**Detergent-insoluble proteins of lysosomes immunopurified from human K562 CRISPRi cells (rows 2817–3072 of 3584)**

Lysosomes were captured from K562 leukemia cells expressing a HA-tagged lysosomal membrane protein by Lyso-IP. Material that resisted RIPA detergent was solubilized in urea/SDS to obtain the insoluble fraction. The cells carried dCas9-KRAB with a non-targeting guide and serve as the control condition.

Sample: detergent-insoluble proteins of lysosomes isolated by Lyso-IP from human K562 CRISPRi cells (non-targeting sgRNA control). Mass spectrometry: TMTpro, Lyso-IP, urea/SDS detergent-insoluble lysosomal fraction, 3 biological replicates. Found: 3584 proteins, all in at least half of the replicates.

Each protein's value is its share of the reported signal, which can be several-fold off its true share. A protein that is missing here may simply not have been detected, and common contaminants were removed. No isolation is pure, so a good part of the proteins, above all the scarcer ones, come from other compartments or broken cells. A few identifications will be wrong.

2817. C19orf25: 19 ppm, seen in 2 of 3
2818. HK3: 19 ppm
2819. VAMP2: 19 ppm, seen in 2 of 3
2820. TPM2: 19 ppm
2821. IFNGR2: 19 ppm
2822. SMARCC2: 19 ppm
2823. LDAH: 19 ppm, seen in 2 of 3
2824. EIF3C: 19 ppm
2825. VPS26B: 19 ppm
2826. SLC15A4: 19 ppm
2827. TAF7: 19 ppm
2828. PAAT: 19 ppm
2829. ADAMTSL4: 19 ppm
2830. HIP1R: 19 ppm
2831. NOA1: 19 ppm
2832. SMARCE1: 19 ppm
2833. DHRS1: 19 ppm
2834. ARSA: 19 ppm, seen in 2 of 3
2835. MARK3: 19 ppm
2836. MAGEB2: 18 ppm
2837. ZNF512: 18 ppm, seen in 2 of 3
2838. APH1A: 18 ppm, seen in 2 of 3
2839. EIF3F: 18 ppm
2840. PPP2CB: 18 ppm, seen in 2 of 3
2841. CTU2: 18 ppm
2842. SURF4: 18 ppm
2843. PICK1: 18 ppm
2844. FGFR3: 18 ppm
2845. ALDH6A1: 18 ppm
2846. XRN2: 18 ppm
2847. SCO1: 18 ppm
2848. LRCH4: 18 ppm, seen in 2 of 3
2849. FCGR2A: 18 ppm
2850. SNX16: 18 ppm
2851. FAM136A: 18 ppm, seen in 2 of 3
2852. VPS13D: 18 ppm
2853. EMG1: 18 ppm
2854. STRN: 18 ppm
2855. C18orf32: 18 ppm
2856. CLN5: 18 ppm
2857. ATP5ME: 18 ppm, seen in 2 of 3
2858. WDR36: 18 ppm
2859. LSM8: 18 ppm, seen in 2 of 3
2860. SERPINF1: 18 ppm
2861. SLC43A3: 18 ppm
2862. ARL5B: 18 ppm
2863. PSMB6: 18 ppm
2864. ARMC6: 17 ppm
2865. C17orf75: 17 ppm
2866. PPP1R18: 17 ppm
2867. SSR3: 17 ppm
2868. DEPDC1: 17 ppm
2869. GGT2P: 17 ppm
2870. PCYOX1L: 17 ppm, seen in 2 of 3
2871. EXTL2: 17 ppm
2872. RUSF1: 17 ppm
2873. LUC7L3: 17 ppm
2874. NSRP1: 17 ppm
2875. NIPSNAP3A: 17 ppm
2876. PLP2: 17 ppm
2877. CIAO2B: 17 ppm
2878. TMEM104: 17 ppm
2879. RAB11FIP5: 17 ppm
2880. LRP8: 17 ppm
2881. TBC1D24: 17 ppm, seen in 2 of 3
2882. RELN: 17 ppm
2883. SVIP: 17 ppm
2884. RPL38: 17 ppm
2885. B4GALT3: 17 ppm
2886. MFSD8: 17 ppm
2887. B4GALT1: 17 ppm
2888. ABCC10: 17 ppm
2889. CYB5A: 17 ppm
2890. CCDC93: 17 ppm
2891. NMT2: 17 ppm, seen in 2 of 3
2892. PSME2: 17 ppm, seen in 2 of 3
2893. ERGIC2: 17 ppm
2894. UQCRFS1P1: 16 ppm, seen in 2 of 3
2895. DRG2: 16 ppm
2896. SLC43A1: 16 ppm
2897. MLST8: 16 ppm
2898. TRIM59: 16 ppm
2899. COA4: 16 ppm
2900. COA7: 16 ppm
2901. DHX29: 16 ppm
2902. NUSAP1: 16 ppm
2903. MICALL2: 16 ppm
2904. ANXA11: 16 ppm
2905. URB2: 16 ppm
2906. TRIM11: 16 ppm
2907. TTYH2: 16 ppm
2908. PON2: 16 ppm
2909. HAT1: 16 ppm
2910. WDR43: 16 ppm
2911. SLC6A6: 16 ppm
2912. ADSL: 16 ppm
2913. SCAF11: 16 ppm
2914. KISS1R: 16 ppm
2915. TMEM115: 16 ppm
2916. SLIRP: 16 ppm
2917. COMMD2: 16 ppm
2918. TMX4: 16 ppm
2919. RABGGTB: 16 ppm
2920. SLC29A2: 16 ppm
2921. CYB561A3: 16 ppm
2922. MRPS18A: 16 ppm
2923. VPS33B: 16 ppm
2924. GID8: 16 ppm
2925. DUSP11: 16 ppm
2926. LSM7: 16 ppm
2927. GNG5B: 16 ppm, seen in 2 of 3
2928. BCLAF1: 16 ppm
2929. PSMA6: 16 ppm
2930. MICA: 16 ppm, seen in 2 of 3
2931. POLRMT: 16 ppm
2932. RAB43: 16 ppm
2933. GYPC: 15 ppm
2934. GYPA: 15 ppm
2935. DBI: 15 ppm, seen in 2 of 3
2936. REEP5: 15 ppm
2937. SLC45A4: 15 ppm
2938. CCDC106: 15 ppm
2939. CCDC8: 15 ppm
2940. CLCN5: 15 ppm
2941. NOP2: 15 ppm, seen in 2 of 3
2942. MANF: 15 ppm
2943. AAAS: 15 ppm
2944. ANGEL1: 15 ppm, seen in 2 of 3
2945. EEF2K: 15 ppm
2946. NMU: 15 ppm, seen in 2 of 3
2947. RAB8B: 15 ppm, seen in 2 of 3
2948. DPAGT1: 15 ppm
2949. RPS15: 15 ppm, seen in 2 of 3
2950. MELK: 15 ppm, seen in 2 of 3
2951. ARMC10: 15 ppm
2952. FLCN: 15 ppm
2953. CCAR1: 15 ppm
2954. FASTKD5: 15 ppm
2955. CYC1: 15 ppm
2956. RPUSD3: 14 ppm
2957. ATP6V1F: 14 ppm, seen in 2 of 3
2958. SUPT5H: 14 ppm
2959. NHSL3: 14 ppm
2960. NUDCD2: 14 ppm
2961. NFS1: 14 ppm, seen in 2 of 3
2962. CD53: 14 ppm
2963. PLCXD1: 14 ppm
2964. IDUA: 14 ppm
2965. PPP6R1: 14 ppm
2966. ATXN2L: 14 ppm
2967. SCAMP4: 14 ppm
2968. ARMCX3: 14 ppm
2969. NCR3LG1: 14 ppm
2970. CLEC16A: 14 ppm
2971. PLEKHB2: 14 ppm
2972. GSK3B: 14 ppm
2973. MFAP3: 14 ppm
2974. SUB1: 14 ppm
2975. ROR2: 14 ppm
2976. LPCAT3: 14 ppm, seen in 2 of 3
2977. SPRYD7: 14 ppm
2978. DHX37: 14 ppm
2979. SLC35A3: 14 ppm, seen in 2 of 3
2980. ACP5: 14 ppm, seen in 2 of 3
2981. CD99: 14 ppm
2982. SCAF4: 14 ppm
2983. ATAD1: 14 ppm, seen in 2 of 3
2984. EMC2: 14 ppm
2985. USP19: 14 ppm
2986. NIPSNAP3B: 14 ppm
2987. CHST2: 14 ppm
2988. SNRPE: 14 ppm
2989. SREK1IP1: 14 ppm, seen in 2 of 3
2990. CWF19L2: 14 ppm
2991. ZNF593: 14 ppm
2992. MFSD12: 14 ppm
2993. PDCL3: 14 ppm
2994. GET3: 14 ppm
2995. ZDHHC18: 14 ppm, seen in 2 of 3
2996. SF3B6: 14 ppm
2997. MAPRE3: 14 ppm
2998. TCEANC2: 14 ppm
2999. MAGT1: 14 ppm, seen in 2 of 3
3000. PAM16: 14 ppm
3001. UPF3A: 13 ppm, seen in 2 of 3
3002. AKAP9: 13 ppm
3003. WBP1L: 13 ppm
3004. PRSS21: 13 ppm
3005. CAB39: 13 ppm
3006. ANKLE2: 13 ppm
3007. TMEM230: 13 ppm, seen in 2 of 3
3008. LPCAT2: 13 ppm
3009. PTPN2: 13 ppm, seen in 2 of 3
3010. ORAI2: 13 ppm, seen in 2 of 3
3011. PGP: 13 ppm
3012. MIPEP: 13 ppm
3013. MEAK7: 13 ppm
3014. SARNP: 13 ppm, seen in 2 of 3
3015. AK1: 13 ppm
3016. C2CD5: 13 ppm
3017. EPN1: 13 ppm, seen in 2 of 3
3018. GK: 13 ppm, seen in 2 of 3
3019. NDUFS5: 13 ppm
3020. GATB: 13 ppm
3021. PRRC2A: 13 ppm
3022. FNIP1: 13 ppm
3023. ZFYVE1: 13 ppm
3024. DDRGK1: 12 ppm
3025. MAP7D1: 12 ppm, seen in 2 of 3
3026. CEP290: 12 ppm
3027. NUP58: 12 ppm
3028. ZFYVE26: 12 ppm
3029. G3BP2: 12 ppm
3030. MPST: 12 ppm
3031. GTF3C3: 12 ppm
3032. VSIR: 12 ppm
3033. PSMD10: 12 ppm
3034. CDCA3: 12 ppm
3035. GPD2: 12 ppm, seen in 2 of 3
3036. NUTF2: 12 ppm
3037. CRK: 12 ppm
3038. TMEM9: 12 ppm
3039. ENSA: 12 ppm, seen in 2 of 3
3040. TSNAX: 12 ppm
3041. PDAP1: 12 ppm, seen in 2 of 3
3042. ME1: 12 ppm
3043. SAPCD2: 12 ppm
3044. HIRA: 12 ppm
3045. TSPAN31: 12 ppm, seen in 2 of 3
3046. CCNK: 12 ppm
3047. TMEM184B: 12 ppm, seen in 2 of 3
3048. UBIAD1: 12 ppm
3049. ISG20L2: 12 ppm
3050. PIKFYVE: 12 ppm
3051. ITPR1: 12 ppm, seen in 2 of 3
3052. GNPTG: 12 ppm
3053. MCEE: 12 ppm, seen in 2 of 3
3054. ASMTL: 12 ppm
3055. PPP4R2: 12 ppm, seen in 2 of 3
3056. RWDD4: 12 ppm
3057. NME2: 11 ppm
3058. LCLAT1: 11 ppm
3059. CDC42SE1: 11 ppm, seen in 2 of 3
3060. ALG11: 11 ppm
3061. KALRN: 11 ppm
3062. LRP6: 11 ppm, seen in 2 of 3
3063. NEK1: 11 ppm, seen in 2 of 3
3064. NCDN: 11 ppm
3065. CERS2: 11 ppm
3066. FUNDC2: 11 ppm
3067. JAGN1: 11 ppm
3068. FABP5: 11 ppm
3069. UBE2NL: 11 ppm
3070. APOO: 11 ppm
3071. BID: 11 ppm
3072. SNAP47: 11 ppm, seen in 2 of 3